**Protein content of normal human occipital cortex from autopsy [1-272 of 3815]**

Occipital cortex, the site of the primary visual cortex, was sampled at autopsy from histologically normal brains. Pooled tissue was digested and measured by label-free LC-MS/MS, with proteins ranked by peak area.

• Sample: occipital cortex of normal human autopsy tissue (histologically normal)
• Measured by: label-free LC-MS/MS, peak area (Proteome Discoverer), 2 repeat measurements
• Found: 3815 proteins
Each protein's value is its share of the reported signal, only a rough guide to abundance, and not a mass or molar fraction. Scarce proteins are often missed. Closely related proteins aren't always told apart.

1. Tubulin alpha-4A chain (TUBA4A) [P68366] [2%]
2. Tubulin alpha-1C chain (TUBA1C) [Q9BQE3] [2%]
3. Tubulin alpha-8 chain (TUBA8) [Q9NY65] [2%]
4. Myelin basic protein (MBP) [P02686] [1.8%]
5. Actin, cytoplasmic 1 (ACTB) [P60709] [1.7%]
6. Glyceraldehyde-3-phosphate dehydrogenase (GAPDH) [P04406] [1.6%]
7. Hemoglobin subunit beta (HBB) [P68871] [1.6%]
8. Myelin proteolipid protein (PLP1) [P60201] [1.4%]
9. Dihydropyrimidinase-related protein 2 (DPYSL2) [Q16555] [1.2%]
10. Creatine kinase B-type (CKB) [P12277] [1.1%]
11. Hemoglobin subunit delta (HBD) [P02042] [1%]
12. Tubulin beta-4A chain (TUBB4A) [P04350] [1%]
13. Tubulin beta-4B chain (TUBB4B) [P68371] [0.99%]
14. Tubulin beta-2A chain (TUBB2A) [Q13885] [0.99%]
15. Tubulin beta-2B chain (TUBB2B) [Q9BVA1] [0.99%]
16. Tubulin beta chain (TUBB) [P07437] [0.99%]
17. Actin, aortic smooth muscle (ACTA2) [P62736] [0.94%]
18. Hemoglobin subunit alpha (HBA1) [P69905] [0.74%]
19. Malate dehydrogenase, cytoplasmic (MDH1) [P40925] [0.7%]
20. Tubulin beta-3 chain (TUBB3) [Q13509] [0.66%]
21. Glial fibrillary acidic protein (GFAP) [P14136] [0.64%]
22. Alpha-enolase (ENO1) [P06733] [0.62%]
23. Pyruvate kinase PKM (PKM) [P14618] [0.6%]
24. Gamma-enolase (ENO2) [P09104] [0.6%]
25. ATP synthase F(1) complex subunit beta, mitochondrial (ATP5F1B) [P06576] [0.58%]
26. Histone H2A type 2-B (H2AC21) [Q8IUE6] [0.55%]
27. Malate dehydrogenase, mitochondrial (MDH2) [P40926] [0.51%]
28. Fructose-bisphosphate aldolase C (ALDOC) [P09972] [0.51%]
29. Histone H2A type 1-C (H2AC6) [Q93077] [0.51%]
30. Histone H2A type 2-C (H2AC20) [Q16777] [0.51%]
31. Histone H2AX (H2AX) [P16104] [0.49%]
32. Heat shock cognate 71 kDa protein (HSPA8) [P11142] [0.48%]
33. Beta-actin-like protein 2 (ACTBL2) [Q562R1] [0.47%]
34. Heat shock-related 70 kDa protein 2 (HSPA2) [P54652] [0.46%]
35. Sodium/potassium-transporting ATPase subunit beta-1 (ATP1B1) [P05026] [0.45%]
36. Tubulin beta-6 chain (TUBB6) [Q9BUF5] [0.43%]
37. Phosphoglycerate kinase 1 (PGK1) [P00558] [0.43%]
38. Neurofilament medium polypeptide (NEFM) [P07197] [0.43%]
39. ATP synthase F(1) complex subunit alpha, mitochondrial (ATP5F1A) [P25705] [0.43%]
40. Neurofilament light polypeptide (NEFL) [P07196] [0.43%]
41. Histone H2A.Z (H2AZ1) [P0C0S5] [0.39%]
42. Calcium/calmodulin-dependent protein kinase type II subunit alpha (CAMK2A) [Q9UQM7] [0.38%]
43. Sodium/potassium-transporting ATPase subunit alpha-1 (ATP1A1) [P05023] [0.37%]
44. Peptidyl-prolyl cis-trans isomerase A (PPIA) [P62937] [0.37%]
45. Heat shock protein HSP 90-alpha (HSP90AA1) [P07900] [0.37%]
46. 2',3'-cyclic-nucleotide 3'-phosphodiesterase (CNP) [P09543] [0.37%]
47. Sodium/potassium-transporting ATPase subunit alpha-3 (ATP1A3) [P13637] [0.35%]
48. Guanine nucleotide-binding protein G(o) subunit alpha (GNAO1) [P09471] [0.35%]
49. Sodium/potassium-transporting ATPase subunit alpha-2 (ATP1A2) [P50993] [0.35%]
50. Fructose-bisphosphate aldolase A (ALDOA) [P04075] [0.33%]
51. Calmodulin-2 (CALM2) [P0DP24] [0.33%]
52. Phosphatidylethanolamine-binding protein 1 (PEBP1) [P30086] [0.33%]
53. Heat shock 70 kDa protein 6 (HSPA6) [P17066] [0.33%]
54. Heat shock protein HSP 90-beta (HSP90AB1) [P08238] [0.32%]
55. Heat shock 70 kDa protein 1B (HSPA1B) [P0DMV9] [0.31%]
56. Ubiquitin carboxyl-terminal hydrolase isozyme L1 (UCHL1) [P09936] [0.31%]
57. Calcium/calmodulin-dependent protein kinase type II subunit gamma (CAMK2G) [Q13555] [0.31%]
58. Alpha-internexin (INA) [Q16352] [0.3%]
59. 14-3-3 protein zeta/delta (YWHAZ) [P63104] [0.3%]
60. Calcium/calmodulin-dependent protein kinase type II subunit beta (CAMK2B) [Q13554] [0.3%]
61. Brain acid soluble protein 1 (BASP1) [P80723] [0.3%]
62. Albumin (ALB) [P02768] [0.29%]
63. 14-3-3 protein epsilon (YWHAE) [P62258] [0.29%]
64. Syntaxin-binding protein 1 (STXBP1) [P61764] [0.28%]
65. Calcium/calmodulin-dependent protein kinase type II subunit delta (CAMK2D) [Q13557] [0.28%]
66. ADP/ATP translocase 1 (SLC25A4) [P12235] [0.28%]
67. ADP/ATP translocase 3 (SLC25A6) [P12236] [0.27%]
68. ADP/ATP translocase 2 (SLC25A5) [P05141] [0.27%]
69. Aspartate aminotransferase, mitochondrial (GOT2) [P00505] [0.27%]
70. L-lactate dehydrogenase C chain (LDHC) [P07864] [0.27%]
71. Histone H2B type 1-A (H2BC1) [Q96A08] [0.26%]
72. Vimentin (VIM) [P08670] [0.26%]
73. 14-3-3 protein gamma (YWHAG) [P61981] [0.26%]
74. Glutamine synthetase (GLUL) [P15104] [0.26%]
75. Neurofilament heavy polypeptide (NEFH) [P12036] [0.25%]
76. Heat shock 70 kDa protein 1-like (HSPA1L) [P34931] [0.25%]
77. Prosaposin (PSAP) [P07602] [0.25%]
78. Clathrin heavy chain 1 (CLTC) [Q00610] [0.25%]
79. Guanine nucleotide-binding protein subunit alpha-12 (GNA12) [Q03113] [0.24%]
80. Guanine nucleotide-binding protein G(t) subunit alpha-2 (GNAT2) [P19087] [0.24%]
81. ADP/ATP translocase 4 (SLC25A31) [Q9H0C2] [0.24%]
82. Superoxide dismutase [Cu-Zn] (SOD1) [P00441] [0.24%]
83. Dihydropyrimidinase-related protein 1 (CRMP1) [Q14194] [0.24%]
84. Spectrin alpha chain, non-erythrocytic 1 (SPTAN1) [Q13813] [0.23%]
85. Aconitate hydratase, mitochondrial (ACO2) [Q99798] [0.23%]
86. Triosephosphate isomerase (TPI1) [P60174] [0.23%]
87. Potassium-transporting ATPase alpha chain 2 (ATP12A) [P54707] [0.22%]
88. Synapsin-1 (SYN1) [P17600] [0.21%]
89. Phosphoglycerate mutase 1 (PGAM1) [P18669] [0.21%]
90. Syntaxin-1B (STX1B) [P61266] [0.21%]
91. Guanine nucleotide-binding protein G(I)/G(S)/G(T) subunit beta-1 (GNB1) [P62873] [0.21%]
92. Glucose-6-phosphate isomerase (GPI) [P06744] [0.2%]
93. Heat shock protein 75 kDa, mitochondrial (TRAP1) [Q12931] [0.2%]
94. Ras-related protein Rab-43 (RAB43) [Q86YS6] [0.2%]
95. Rab GDP dissociation inhibitor alpha (GDI1) [P31150] [0.2%]
96. Histone H4 (H4C1) [P62805] [0.19%]
97. Histone H2B type 1-K (H2BC12) [O60814] [0.19%]
98. Keratin, type II cuticular Hb5 (KRT85) [P78386] [0.18%]
99. Desmin (DES) [P17661] [0.18%]
100. Histone H2B type 3-B (H2BC26) [Q8N257] [0.17%]
101. L-lactate dehydrogenase B chain (LDHB) [P07195] [0.17%]
102. Excitatory amino acid transporter 1 (SLC1A3) [P43003] [0.17%]
103. Dihydropteridine reductase (QDPR) [P09417] [0.17%]
104. Parkinson disease protein 7 (PARK7) [Q99497] [0.17%]
105. Aspartate aminotransferase, cytoplasmic (GOT1) [P17174] [0.17%]
106. Solute carrier family 25 member 3 (SLC25A3) [Q00325] [0.16%]
107. Cofilin-1 (CFL1) [P23528] [0.16%]
108. Peroxiredoxin-1 (PRDX1) [Q06830] [0.16%]
109. Guanine nucleotide-binding protein G(i) subunit alpha-1 (GNAI1) [P63096] [0.16%]
110. Non-selective voltage-gated ion channel VDAC1 (VDAC1) [P21796] [0.16%]
111. Citrate synthase, mitochondrial (CS) [O75390] [0.15%]
112. Guanine nucleotide-binding protein G(i) subunit alpha-2 (GNAI2) [P04899] [0.15%]
113. Guanine nucleotide-binding protein G(i) subunit alpha-3 (GNAI3) [P08754] [0.15%]
114. Alpha-crystallin B chain (CRYAB) [P02511] [0.15%]
115. Versican core protein (VCAN) [P13611] [0.15%]
116. Peroxiredoxin-5, mitochondrial (PRDX5) [P30044] [0.14%]
117. Dynamin-1 (DNM1) [Q05193] [0.14%]
118. Non-selective voltage-gated ion channel VDAC2 (VDAC2) [P45880] [0.14%]
119. Ras-related protein Rab-3D (RAB3D) [O95716] [0.14%]
120. Ras-related protein Rab-3A (RAB3A) [P20336] [0.14%]
121. Excitatory amino acid transporter 2 (SLC1A2) [P43004] [0.13%]
122. ATP synthase peripheral stalk subunit OSCP, mitochondrial (ATP5PO) [P48047] [0.13%]
123. Cytochrome c oxidase subunit 4 isoform 1, mitochondrial (COX4I1) [P13073] [0.13%]
124. Clathrin heavy chain 2 (CLTCL1) [P53675] [0.13%]
125. Cytochrome c oxidase subunit 6A1, mitochondrial (COX6A1) [P12074] [0.13%]
126. Phosphoglycerate mutase 2 (PGAM2) [P15259] [0.13%]
127. Tubulin beta-1 chain (TUBB1) [Q9H4B7] [0.13%]
128. Tubulin beta-8 chain (TUBB8) [Q3ZCM7] [0.13%]
129. Phosphoglycerate kinase 2 (PGK2) [P07205] [0.13%]
130. Cytochrome b-c1 complex subunit 1, mitochondrial (UQCRC1) [P31930] [0.13%]
131. L-lactate dehydrogenase A chain (LDHA) [P00338] [0.13%]
132. Guanine nucleotide-binding protein G(I)/G(S)/G(T) subunit beta-2 (GNB2) [P62879] [0.12%]
133. Endoplasmic reticulum chaperone BiP (HSPA5) [P11021] [0.12%]
134. Cytochrome c oxidase subunit 7A2, mitochondrial (COX7A2) [P14406] [0.12%]
135. Ras-related protein Rab-1A (RAB1A) [P62820] [0.12%]
136. Ras-related protein Rab-1B (RAB1B) [Q9H0U4] [0.12%]
137. 60 kDa heat shock protein, mitochondrial (HSPD1) [P10809] [0.12%]
138. Glutamate dehydrogenase 1, mitochondrial (GLUD1) [P00367] [0.12%]
139. Hexokinase-1 (HK1) [P19367] [0.12%]
140. Beta-synuclein (SNCB) [Q16143] [0.11%]
141. Clathrin coat assembly protein AP180 (SNAP91) [O60641] [0.11%]
142. Neuronal membrane glycoprotein M6-a (GPM6A) [P51674] [0.11%]
143. Cytochrome b-c1 complex subunit 2, mitochondrial (UQCRC2) [P22695] [0.11%]
144. Cytochrome c oxidase subunit 5B, mitochondrial (COX5B) [P10606] [0.11%]
145. Spectrin beta chain, non-erythrocytic 1 (SPTBN1) [Q01082] [0.11%]
146. Visinin-like protein 1 (VSNL1) [P62760] [0.11%]
147. Ras-related protein Rab-3C (RAB3C) [Q96E17] [0.11%]
148. Ras-related protein Rab-15 (RAB15) [P59190] [0.11%]
149. Ras-related protein Rab-33B (RAB33B) [Q9H082] [0.11%]
150. Elongation factor 1-alpha 2 (EEF1A2) [Q05639] [0.11%]
151. Glutathione S-transferase P (GSTP1) [P09211] [0.11%]
152. Pyruvate kinase PKLR (PKLR) [P30613] [0.11%]
153. Vesicle-fusing ATPase (NSF) [P46459] [0.1%]
154. Peroxiredoxin-6 (PRDX6) [P30041] [0.1%]
155. Tenascin-R (TNR) [Q92752] [0.1%]
156. Septin-7 (SEPTIN7) [Q16181] [0.1%]
157. Phosphatidylinositol-binding clathrin assembly protein (PICALM) [Q13492] [0.1%]
158. Ras-related protein Rab-3B (RAB3B) [P20337] [0.1%]
159. Carbonyl reductase [NADPH] 1 (CBR1) [P16152] [0.1%]
160. Elongation factor 1-alpha 1 (EEF1A1) [P68104] [0.097%]
161. Carbonyl reductase [NADPH] 3 (CBR3) [O75828] [0.097%]
162. Guanine nucleotide-binding protein G(s) subunit alpha isoforms XLas (GNAS) [Q5JWF2] [0.097%]
163. Tubulin polymerization-promoting protein (TPPP) [O94811] [0.096%]
164. Myelin-oligodendrocyte glycoprotein (MOG) [Q16653] [0.096%]
165. V-type proton ATPase catalytic subunit A (ATP6V1A) [P38606] [0.096%]
166. Neuromodulin (GAP43) [P17677] [0.096%]
167. Synaptotagmin-1 (SYT1) [P21579] [0.093%]
168. Protein phosphatase 3 catalytic subunit alpha (PPP3CA) [Q08209] [0.092%]
169. Keratin, type II cytoskeletal 79 (KRT79) [Q5XKE5] [0.092%]
170. Glycogen phosphorylase, brain form (PYGB) [P11216] [0.091%]
171. Ras-related protein Rab-6B (RAB6B) [Q9NRW1] [0.091%]
172. Keratin, type II cytoskeletal 7 (KRT7) [P08729] [0.091%]
173. Keratin, type II cytoskeletal 8 (KRT8) [P05787] [0.091%]
174. CD81 antigen (CD81) [P60033] [0.09%]
175. Ras-related protein Rab-10 (RAB10) [P61026] [0.088%]
176. Thioredoxin-dependent peroxide reductase, mitochondrial (PRDX3) [P30048] [0.087%]
177. Protein kinase C and casein kinase substrate in neurons protein 1 (PACSIN1) [Q9BY11] [0.087%]
178. Cofilin-2 (CFL2) [Q9Y281] [0.087%]
179. Vesicle-associated membrane protein 2 (VAMP2) [P63027] [0.086%]
180. Guanine nucleotide-binding protein subunit beta-4 (GNB4) [Q9HAV0] [0.086%]
181. Neural cell adhesion molecule 1 (NCAM1) [P13591] [0.086%]
182. Serine/threonine-protein phosphatase 2A 65 kDa regulatory subunit A alpha isoform (PPP2R1A) [P30153] [0.085%]
183. Heat shock protein beta-1 (HSPB1) [P04792] [0.085%]
184. Dynamin-3 (DNM3) [Q9UQ16] [0.085%]
185. Glutamate dehydrogenase 2, mitochondrial (GLUD2) [P49448] [0.085%]
186. Alpha-actinin-1 (ACTN1) [P12814] [0.085%]
187. Alpha-actinin-4 (ACTN4) [O43707] [0.084%]
188. Guanine nucleotide-binding protein subunit alpha-13 (GNA13) [Q14344] [0.084%]
189. Ras-related protein Rab-30 (RAB30) [Q15771] [0.084%]
190. CD9 antigen (CD9) [P21926] [0.083%]
191. Rab GDP dissociation inhibitor beta (GDI2) [P50395] [0.083%]
192. Guanine nucleotide-binding protein G(olf) subunit alpha (GNAL) [P38405] [0.083%]
193. 14-3-3 protein eta (YWHAH) [Q04917] [0.083%]
194. Cytochrome c oxidase subunit 2 (MT-CO2) [P00403] [0.083%]
195. Carbonic anhydrase 2 (CA2) [P00918] [0.083%]
196. Ras-related protein Rab-14 (RAB14) [P61106] [0.082%]
197. Ras-related protein Rab-37 (RAB37) [Q96AX2] [0.081%]
198. Synapsin-2 (SYN2) [Q92777] [0.081%]
199. ATP synthase peripheral stalk subunit F6, mitochondrial (ATP5PF) [P18859] [0.08%]
200. Peroxiredoxin-2 (PRDX2) [P32119] [0.079%]
201. Isocitrate dehydrogenase [NADP], mitochondrial (IDH2) [P48735] [0.079%]
202. Microtubule-associated protein 1B (MAP1B) [P46821] [0.079%]
203. Heat shock 70 kDa protein 12A (HSPA12A) [O43301] [0.079%]
204. Glycogen phosphorylase, muscle form (PYGM) [P11217] [0.078%]
205. 14-3-3 protein beta/alpha (YWHAB) [P31946] [0.078%]
206. Tropomyosin alpha-3 chain (TPM3) [P06753] [0.078%]
207. Tropomyosin alpha-4 chain (TPM4) [P67936] [0.078%]
208. Glutathione S-transferase LANCL1 (LANCL1) [O43813] [0.078%]
209. Ras-related protein Rab-8B (RAB8B) [Q92930] [0.077%]
210. Ras-related protein Rab-8A (RAB8A) [P61006] [0.077%]
211. Aldehyde dehydrogenase, mitochondrial (ALDH2) [P05091] [0.076%]
212. 10 kDa heat shock protein, mitochondrial (HSPE1) [P61604] [0.076%]
213. Cytochrome b-c1 complex subunit Rieske, mitochondrial (UQCRFS1) [P47985] [0.076%]
214. Creatine kinase U-type, mitochondrial (CKMT1A) [P12532] [0.076%]
215. Stress-70 protein, mitochondrial (HSPA9) [P38646] [0.076%]
216. Dynamin-2 (DNM2) [P50570] [0.075%]
217. Fascin (FSCN1) [Q16658] [0.075%]
218. 14-3-3 protein theta (YWHAQ) [P27348] [0.075%]
219. Putative heat shock protein HSP 90-beta-3 (HSP90AB3P) [Q58FF7] [0.075%]
220. Dynein light chain 1, cytoplasmic (DYNLL1) [P63167] [0.074%]
221. Contactin-1 (CNTN1) [Q12860] [0.073%]
222. Band 4.1-like protein 3 (EPB41L3) [Q9Y2J2] [0.073%]
223. Thy-1 membrane glycoprotein (THY1) [P04216] [0.073%]
224. Cytochrome c oxidase subunit 5A, mitochondrial (COX5A) [P20674] [0.073%]
225. Ras-related protein Rab-6A (RAB6A) [P20340] [0.073%]
226. Dynein light chain 2, cytoplasmic (DYNLL2) [Q96FJ2] [0.073%]
227. Plasma membrane calcium-transporting ATPase 2 (ATP2B2) [Q01814] [0.072%]
228. Ras-related protein Rab-35 (RAB35) [Q15286] [0.072%]
229. Ras-related protein Rab-39B (RAB39B) [Q96DA2] [0.072%]
230. Non-selective voltage-gated ion channel VDAC3 (VDAC3) [Q9Y277] [0.072%]
231. Tropomyosin alpha-1 chain (TPM1) [P09493] [0.071%]
232. Tropomyosin beta chain (TPM2) [P07951] [0.071%]
233. V-type proton ATPase subunit B, brain isoform (ATP6V1B2) [P21281] [0.071%]
234. Neurofascin (NFASC) [O94856] [0.07%]
235. Ras-related protein Rab-4B (RAB4B) [P61018] [0.07%]
236. Ras-related protein Rab-4A (RAB4A) [P20338] [0.07%]
237. Profilin-1 (PFN1) [P07737] [0.069%]
238. Cysteine and glycine-rich protein 1 (CSRP1) [P21291] [0.069%]
239. Glycogen phosphorylase, liver form (PYGL) [P06737] [0.069%]
240. Proline-rich transmembrane protein 2 (PRRT2) [Q7Z6L0] [0.068%]
241. NADH-ubiquinone oxidoreductase 75 kDa subunit, mitochondrial (NDUFS1) [P28331] [0.068%]
242. Hexokinase HKDC1 (HKDC1) [Q2TB90] [0.067%]
243. Ubiquitin-like modifier-activating enzyme 1 (UBA1) [P22314] [0.067%]
244. Immunoglobulin superfamily member 8 (IGSF8) [Q969P0] [0.067%]
245. Ras-related protein Rab-12 (RAB12) [Q6IQ22] [0.066%]
246. Keratin, type II cytoskeletal 6A (KRT6A) [P02538] [0.065%]
247. Keratin, type II cytoskeletal 5 (KRT5) [P13647] [0.065%]
248. Keratin, type II cytoskeletal 6B (KRT6B) [P04259] [0.065%]
249. Heterogeneous nuclear ribonucleoprotein K (HNRNPK) [P61978] [0.065%]
250. V-type proton ATPase 116 kDa subunit a 1 (ATP6V0A1) [Q93050] [0.065%]
251. NADH dehydrogenase [ubiquinone] iron-sulfur protein 3, mitochondrial (NDUFS3) [O75489] [0.065%]
252. NAD-dependent protein deacetylase sirtuin-2 (SIRT2) [Q8IXJ6] [0.064%]
253. Synaptogyrin-1 (SYNGR1) [O43759] [0.064%]
254. Amphiphysin (AMPH) [P49418] [0.064%]
255. Isocitrate dehydrogenase [NAD] subunit alpha, mitochondrial (IDH3A) [P50213] [0.064%]
256. Septin-6 (SEPTIN6) [Q14141] [0.064%]
257. ATP synthase peripheral stalk subunit d, mitochondrial (ATP5PD) [O75947] [0.064%]
258. Putative heat shock protein HSP 90-beta 4 (HSP90AB4P) [Q58FF6] [0.063%]
259. Septin-14 (SEPTIN14) [Q6ZU15] [0.063%]
260. Glutathione S-transferase Mu 3 (GSTM3) [P21266] [0.063%]
261. Alpha-adducin (ADD1) [P35611] [0.063%]
262. Putative heat shock protein HSP 90-alpha A5 (HSP90AA5P) [Q58FG0] [0.063%]
263. Cytosolic non-specific dipeptidase (CNDP2) [Q96KP4] [0.062%]
264. Protein NDRG2 (NDRG2) [Q9UN36] [0.061%]
265. Putative cytochrome b-c1 complex subunit Rieske-like protein 1 (UQCRFS1P1) [P0C7P4] [0.061%]
266. Poly(rC)-binding protein 2 (PCBP2) [Q15366] [0.061%]
267. Neurochondrin (NCDN) [Q9UBB6] [0.061%]
268. Elongation factor Tu, mitochondrial (TUFM) [P49411] [0.061%]
269. Plasma membrane calcium-transporting ATPase 1 (ATP2B1) [P20020] [0.06%]
270. Annexin A6 (ANXA6) [P08133] [0.06%]
271. Serine/threonine-protein phosphatase 2B catalytic subunit beta isoform (PPP3CB) [P16298] [0.059%]
272. 14-3-3 protein sigma (SFN) [P31947] [0.059%]

The neurofilament light and medium chains rank with tubulins, CKB and the brain aldolase ALDOC. Myelin basic protein and proteolipid protein indicate white matter in the dissection. Several histone H2A variants are fairly high, and hemoglobin chains reflect retained blood.